obg, GTPase Obg in Helicobacter pylori [Q9ZMD3]

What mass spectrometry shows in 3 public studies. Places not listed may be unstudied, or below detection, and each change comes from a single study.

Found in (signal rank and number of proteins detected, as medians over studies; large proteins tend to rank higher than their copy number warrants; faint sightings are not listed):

cultured cells — no. 610 of 1100 (3 studies, 470 to 1600)

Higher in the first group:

trypsin shaving vs no trypsin, 10 min, unfixed cells, in shaving supernatant of live Helicobacter pylori strain J99 cells: 2× (n=4)
trypsin shaving vs no trypsin, 20 min, unfixed cells, in shaving supernatant of live Helicobacter pylori strain J99 cells: 2.2× (n=4)
trypsin shaving vs no trypsin, 30 min, unfixed cells, in shaving supernatant of live Helicobacter pylori strain J99 cells: 1.6× (n=4)